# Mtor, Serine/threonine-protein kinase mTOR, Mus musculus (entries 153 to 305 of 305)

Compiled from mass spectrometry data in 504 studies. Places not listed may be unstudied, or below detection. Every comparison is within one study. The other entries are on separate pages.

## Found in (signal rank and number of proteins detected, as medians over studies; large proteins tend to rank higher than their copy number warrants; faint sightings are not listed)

- splenic marginal zone B cells  rank 2400 of 4900 (1 study)
- submandibular gland  rank 2200 of 3900 (1 study)
- left atrium  rank 2600 of 5300 (2 studies, 2400 to 2700)
- epididymal white adipose tissue  rank 2800 of 6200 (3 studies, 2600 to 3000)
- cortical cultures  rank 2300 of 4200 (1 study)
- round spermatids  rank 3000 of 7000 (1 study)
- bone marrow inflammatory monocytes  rank 2900 of 6700 (1 study)
- retinal progenitor cells  rank 2400 of 4700 (1 study)
- pancreatic cancer cells  rank 3000 of 7100 (1 study)
- right atrium  rank 2600 of 5500 (2 studies, 2400 to 2900)
- back skin  rank 2200 of 3600 (1 study)
- T cells  rank 2800 of 6100 (3 studies, 2800 to 3800)
- jejunum  rank 3200 of 7600 (2 studies, 2600 to 3700)
- forepaw  rank 2100 of 3500 (1 study)
- hippocampal CA pyramidal cell layer  rank 2200 of 3800 (1 study)
- IMG microglial cells  rank 3200 of 7700 (2 studies, 3200 to 3300)
- forebrain excitatory neurons  rank 2500 of 4700 (1 study)
- pluripotent stem cells  rank 3100 of 7000 (1 study)
- right ventricle  rank 2600 of 4900 (3 studies, 2300 to 2800)
- circle of Willis  rank 2300 of 4000 (1 study)
- mast cells  rank 3000 of 6600 (1 study)
- Ba/F3 cells  rank 2700 of 5300 (2 studies, 2300 to 3200)
- Paneth cells (Mus musculus with Salmonella enterica)  rank 2600 of 4600 (1 study)
- left ventricle  rank 2600 of 4900 (4 studies, 2300 to 3100)
- immortalized bone marrow-derived macrophages  rank 2700 of 5100 (3 studies, 2400 to 3000)
- gonadal adipose tissue  rank 3000 of 6400 (1 study)
- RAW264.7 cells  rank 2800 of 5300 (3 studies, 1100 to 3300)
- cortical cultures (Mus musculus with Human alphaherpesvirus 1)  rank 2400 of 4100 (1 study)
- CD4+ T cells  rank 3200 of 7100 (6 studies, 2100 to 4500)
- lung neutrophils  rank 2500 of 4200 (1 study)
- alveolar type 2 cells  rank 2400 of 3700 (1 study)
- large intestine  rank 3300 of 7300 (1 study)
- T-cell blasts  rank 2500 of 4100 (1 study)
- subcutaneous white adipose tissue  rank 3000 of 6100 (3 studies, 3000 to 3400)
- cancer-associated fibroblasts  rank 2900 of 5500 (1 study)
- Paneth cells  rank 2600 of 4600 (1 study)
- bone marrow neutrophils  rank 2600 of 4200 (1 study)
- bone marrow  rank 3400 of 7600 (2 studies, 3000 to 3800)
- dentate gyrus granule cell layer  rank 2400 of 3700 (1 study)
- sublingual gland  rank 2500 of 3900 (1 study)
- cardiac outflow tract  rank 3100 of 6200 (1 study)
- sciatic nerve  rank 3400 of 7000 (3 studies, 3200 to 3500)
- bEnd.3 cells  rank 2900 of 5300 (2 studies, 2300 to 3500)
- hematopoietic progenitor cells  rank 3300 of 6600 (1 study)
- NIH-3T3 cells  rank 3200 of 6200 (4 studies, 2100 to 3900)
- intestinal organoids  rank 3000 of 5300 (2 studies, 2900 to 3100)
- microglia  rank 3300 of 6300 (7 studies, 1700 to 4400)
- stomach  rank 3700 of 7700 (3 studies, 2500 to 3900)
- pancreatic epithelial cells  rank 3100 of 5400 (1 study)
- calvarial osteoblasts  rank 3000 of 4800 (1 study)
- small intestine  rank 3400 of 6000 (2 studies, 3200 to 3600)
- skeletal muscle  rank 3300 of 5600 (4 studies, 1900 to 4300)
- BV-2 cells  rank 3500 of 6200 (3 studies, 2800 to 4400)
- bone marrow monocytes  rank 2900 of 4100 (1 study)
- BMA3.1A7 cells  rank 3300 of 5500 (1 study)
- mini-oocytes  rank 3500 of 6000 (1 study)
- skin fibroblasts  rank 3300 of 5400 (1 study)
- mIMCD-3 cells  rank 3300 of 5100 (2 studies, 2800 to 3700)
- intestine  rank 4100 of 8000 (1 study)
- immortalized macrophages  rank 3200 of 4900 (1 study)
- cultured microglia  rank 4000 of 7000 (1 study)
- AML12 cells  rank 3600 of 5800 (2 studies, 2800 to 4400)
- splenic red pulp macrophages  rank 3800 of 6400 (1 study)
- kidney tubules  rank 3800 of 6100 (2 studies, 3000 to 4600)
- lung adenocarcinoma cells  rank 3700 of 5500 (1 study)
- forearm bone  rank 4100 of 6400 (1 study)
- J774A.1 cells  rank 4000 of 5900 (1 study)
- Hepa 1-6 cells  rank 4600 of 7800 (1 study)
- femur  rank 4100 of 6200 (1 study)
- intestinal epithelial cells  rank 4500 of 7300 (1 study)
- peritoneal macrophages  rank 4500 of 6800 (1 study)

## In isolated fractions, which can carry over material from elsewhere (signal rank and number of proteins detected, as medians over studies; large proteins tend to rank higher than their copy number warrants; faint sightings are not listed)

- cerebral cortex, synaptoneurosomes  rank 240 of 8600 (1 study)
- brain, membranes  rank 400 of 4300 (2 studies, 360 to 450)
- primary myoblasts, cytoplasm  rank 470 of 3800 (1 study)
- neocortex, 80S ribosomes  rank 500 of 2200 (1 study)
- brain and spinal cord, myelin  rank 790 of 4400 (1 study)
- embryonic stem cells, nucleus  rank 850 of 4200 (1 study)
- brain, synaptic vesicles  rank 800 of 3100 (1 study)
- heart, membranes  rank 1000 of 4900 (1 study)
- hippocampus, FACS-sorted mossy fiber synaptosomes  rank 730 of 2400 (1 study)
- hippocampus, cytosol  rank 1300 of 7800 (1 study)
- C2C12 cells, cytoplasm  rank 1300 of 6900 (1 study)
- cerebral cortex, cytosol  rank 1500 of 8200 (1 study)
- gastrocnemius muscle, soluble fraction  rank 1100 of 4300 (1 study)
- cerebral cortex, synaptosomes  rank 1300 of 6400 (2 studies, 970 to 1700)
- spinal cord, insoluble fraction  rank 1100 of 3800 (1 study)
- heart left ventricle, soluble fraction  rank 1300 of 5500 (1 study)
- brain, synaptoneurosomes  rank 1200 of 4300 (1 study)
- hippocampus, synaptosomes  rank 1500 of 6400 (2 studies, 990 to 2000)
- liver, cytoplasm  rank 1500 of 6600 (1 study)
- bone marrow, membranes  rank 2400 of 8900 (1 study)
- striatum, synaptosomes  rank 2300 of 7800 (1 study)

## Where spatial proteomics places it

- cytoplasm  liver

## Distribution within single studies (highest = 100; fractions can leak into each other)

- brain 100, lung 74, stomach 62, spleen 55, down to heart 32
- paw skin 100, dorsal spinal cord 92, dorsal root ganglion 84, sciatic nerve 48
- fractions of neural stem cells: cytosol 100, whole 79, nucleus 36
- fractions of 4T1 cells: small extracellular vesicles 100, blebbisomes 88, large extracellular vesicles 83, 2800 g pellet 34, down to motile vesicles 32

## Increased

- splenic CD23+ B cells from mice, purified and stimulated in vitro; TLR9 ligand added vs none, in wild-type B cells stimulated with anti-IgM and anti-CD40: 1.3-fold (n=4)
- splenic CD23+ B cells from mice, purified and stimulated in vitro; TLR9 ligand added vs none, in Rock1 knockout B cells stimulated with anti-IgM and anti-CD40: 1.4-fold (n=4)
- mouse E14 embryonic stem cells; mTOR inhibitor (48 h) vs untreated: 1.7-fold (n=3)
- sorted male germ cells from mouse testis; round spermatids vs late diplotene spermatocytes: 1.5-fold (n=3)

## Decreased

- blastocysts from C57BL/6J female x PWK/PhJ male mice, cultured in vitro from 8-cell embryos vs full-grown oocytes of C57BL/6J female mice; blastocyst vs full-grown oocyte: 1.9-fold (n=2)
- EpCAM+ colonic epithelial cells sorted from distal colon of C57BL/6 mice; wild-type C. rodentium-attached cells (6 dpi) vs uninfected: 1.5-fold (n=3)
- EpCAM+ colonic epithelial cells sorted from distal colon of C57BL/6 mice; CRM12 C. rodentium-attached cells (6 dpi) vs uninfected: 1.4-fold (n=3)
- heart tissue of mice; heterozygous Chchd10 mutant knock-in vs wild type: 1.4-fold (n=4)
- oocyte-like cells (mini-oocytes) induced in culture from mouse embryonic stem cells vs fully grown oocytes collected from ovaries of mice; 4F mini-oocytes (day 21) vs in vivo fully grown oocytes: 3.2-fold (n=3)
- oocyte-like cells (mini-oocytes) induced in culture from mouse embryonic stem cells vs fully grown oocytes collected from ovaries of mice; 8F mini-oocytes (day 21) vs in vivo fully grown oocytes: 2.6-fold (n=3)
- sorted male germ cells from mouse testis; early diplotene vs late pachytene spermatocytes: 1.5-fold (n=3)
- superior mesenteric artery of 14-week-old mice; smooth muscle-specific LRP1 knockout vs wild type: quantified only in wild type (n=4)

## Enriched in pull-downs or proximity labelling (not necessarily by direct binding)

- immunoprecipitates from adult mouse brain lysates; anti-Gαo immunoprecipitate (GDP-treated lysate) vs control IgG immunoprecipitate: 8.4-fold (n=3)
- streptavidin pull-downs from cortex of adult mice; Aldh1l1-TurboID astrocyte pull-down vs no-TurboID control pull-down: 2.3-fold (n=5)
- anti-HA pull-downs from immortalized mouse embryonic fibroblasts; LysoTag lysosome IP vs mock IP, VPS35 D620N: 9.9-fold (n=6)
- Strep-Tactin pull-downs from in vitro activated primary NK cells of mTOR-One-Strep-tag knock-in mice vs Strep-Tactin pull-downs from in vitro activated primary NK cells of wild-type mice (untagged control); mTOR-OST pull-down vs wild-type untagged pull-down, both with IL-15 for 15 min: 5300-fold (n=3)
- Strep-Tactin pull-downs from in vitro activated primary NK cells of mTOR-One-Strep-tag knock-in mice vs Strep-Tactin pull-downs from in vitro activated primary NK cells of wild-type mice (untagged control); mTOR-OST pull-down vs wild-type untagged pull-down, both with IL-18 for 15 min: 3100-fold (n=3)
- Strep-Tactin pull-downs from in vitro activated primary NK cells of mTOR-One-Strep-tag knock-in mice vs Strep-Tactin pull-downs from in vitro activated primary NK cells of wild-type mice (untagged control); mTOR-OST pull-down vs wild-type untagged pull-down, both with IL-15 plus IL-18 for 15 min: 4800-fold (n=3)
- Strep-Tactin pull-downs from in vitro activated primary NK cells of mTOR-One-Strep-tag knock-in mice vs Strep-Tactin pull-downs from in vitro activated primary NK cells of wild-type mice (untagged control); mTOR-OST pull-down vs wild-type untagged pull-down, both with IL-15 plus TGF-beta for 15 min: 5100-fold (n=2)

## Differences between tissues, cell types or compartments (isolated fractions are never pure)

- extracellular vesicles from mouse 4T1 breast cancer cells; MoVes vs small EVs: 2.8-fold lower (n=3)
- extracellular vesicles from mouse 4T1 breast cancer cells; MoVes vs large EVs: 3-fold lower (n=3)
- Mus musculus; isolated brain endothelial cells vs full brain tissue: 1.7-fold lower (n=4)
- Mus musculus; kidney vs brain: 1.4-fold lower (n=2)
- Mus musculus; kidney vs brain: 1.3-fold lower (n=2)
- heart tissue of mice; left atrium vs left ventricle: 1.8-fold higher (n=3)
- Mus musculus; liver vs brain: 1.5-fold lower (n=2)
- Mus musculus; liver vs brain: 1.4-fold lower (n=2)
- Mus musculus nuclear extract; lung vs liver, ZT7: 1.5-fold lower (n=3)
- mouse neural stem cells; nucleus vs whole cell input: 2.2-fold lower (n=4)
- mouse neural stem cells; nucleus vs cytosol: 2.8-fold lower (n=4)
- Mus musculus; outer nuclear layer vs photoreceptor segments, in control mice: 2.6-fold lower (n=6)

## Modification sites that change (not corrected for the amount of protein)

- S1261 phosphorylation (Q9JLN9): mouse 3T3-L1 adipocytes differentiated in culture; dexamethasone vs untreated, both insulin-stimulated: 6.9-fold higher (n=4)
- S1261 phosphorylation (Q9JLN9): mouse 3T3-L1 adipocytes differentiated in culture; antimycin A vs untreated, both insulin-stimulated: 15-fold higher (n=4)
- S1261 phosphorylation (Q9JLN9): mouse 3T3-L1 adipocytes differentiated in culture; dexamethasone vs untreated, both unstimulated: 4.2-fold higher (n=4)
- S1261 phosphorylation (Q9JLN9): mouse 3T3-L1 adipocytes differentiated in culture; antimycin A vs untreated, both unstimulated: 8-fold higher (n=4)
- S1261 phosphorylation (Q9JLN9): left ventricle tissue of adult mice; enalapril and metoprolol vs saline, in sham-operated mice: 2-fold lower (n=6)
- S2454 phosphorylation (Q9JLN9): 3T3-L1 adipocytes differentiated in culture from fibroblasts; insulin stimulation vs no insulin, both untreated: 4-fold higher (n=4)
- S2478 phosphorylation (Q9JLN9): 3T3-L1 adipocytes differentiated in culture from fibroblasts; insulin stimulation vs no insulin, both untreated: 3.4-fold higher (n=4)
- S2478 phosphorylation (Q9JLN9): mouse 3T3-L1 adipocytes differentiated in culture; insulin (100 nM, 10 min) vs no insulin, in control cells: 3.3-fold higher (n=6)
- S2478 phosphorylation (Q9JLN9): mouse 3T3-L1 adipocytes differentiated in culture; insulin (100 nM, 10 min) vs no insulin, in dexamethasone-treated cells: 3.4-fold higher (n=4)
- S2478 phosphorylation (Q9JLN9): mouse 3T3-L1 adipocytes differentiated in culture; insulin (100 nM, 10 min) vs no insulin, in TNF-treated cells: 3.6-fold higher (n=4)
- S2478 phosphorylation (Q9JLN9): mouse 3T3-L1 adipocytes differentiated in culture; insulin (100 nM, 10 min) vs no insulin, in MPQ-treated cells: 3-fold higher (n=4)
- S2478 phosphorylation (Q9JLN9): mouse 3T3-L1 adipocytes differentiated in culture; chronic insulin vs untreated, both insulin-stimulated: 3-fold lower (n=4)
- S2478 phosphorylation (Q9JLN9): mouse embryonic stem cells (E14TG2a) differentiated towards epiblast-like cells; 6 h of epiblast-like cell induction vs untreated: 3.6-fold higher (n=4)
- S2478 and/or S2481 phosphorylation (Q9JLN9): mouse Ba/F3 pro-B cells expressing JAK2; JAK2 V617F vs wild-type JAK2, both untreated: 2-fold higher (n=4)
- S2481 phosphorylation (Q9JLN9): mouse 3T3-L1 adipocytes differentiated in culture; insulin (100 nM, 10 min) vs no insulin, in control cells: 3.3-fold higher (n=6)
- S2481 phosphorylation (Q9JLN9): mouse 3T3-L1 adipocytes differentiated in culture; insulin (100 nM, 10 min) vs no insulin, in dexamethasone-treated cells: 3.5-fold higher (n=4)
- S2481 phosphorylation (Q9JLN9): mouse 3T3-L1 adipocytes differentiated in culture; insulin (100 nM, 10 min) vs no insulin, in TNF-treated cells: 3.5-fold higher (n=4)
- S2481 phosphorylation (Q9JLN9): mouse 3T3-L1 adipocytes differentiated in culture; insulin (100 nM, 10 min) vs no insulin, in MPQ-treated cells: 3-fold higher (n=4)
- S2481 phosphorylation (Q9JLN9): mouse 3T3-L1 adipocytes differentiated in culture; chronic insulin vs untreated, both insulin-stimulated: 3.1-fold lower (n=4)
- S920 phosphorylation (Q9JLN9): ULK1/ULK2 double knockout mouse embryonic fibroblasts; human ULK1 re-expression vs vector control, both starved in HBSS: 18-fold higher (n=5)
- T1162 phosphorylation (Q9JLN9): mouse embryonic stem cells grown in SILAC medium; etoposide (0.5 µM, 4 h) vs untreated: 1.8-fold higher (n=2)
- T2474 phosphorylation (Q9JLN9): 3T3-L1 adipocytes differentiated in culture from fibroblasts; insulin stimulation vs no insulin, both untreated: 5.2-fold higher (n=4)
- T2474 phosphorylation (Q9JLN9): mouse 3T3-L1 adipocytes differentiated in culture; insulin (100 nM, 10 min) vs no insulin, in dexamethasone-treated cells: 7.1-fold higher (n=4)
- T2474 phosphorylation (Q9JLN9): mouse 3T3-L1 adipocytes differentiated in culture; chronic insulin vs untreated, both insulin-stimulated: 3-fold lower (n=4)
- T2474 phosphorylation (Q9JLN9): ULK1/ULK2 double knockout mouse embryonic fibroblasts; HBSS starvation (1 h) vs fed DMEM, in ULK1-re-expressing cells: 5.2-fold lower (n=5)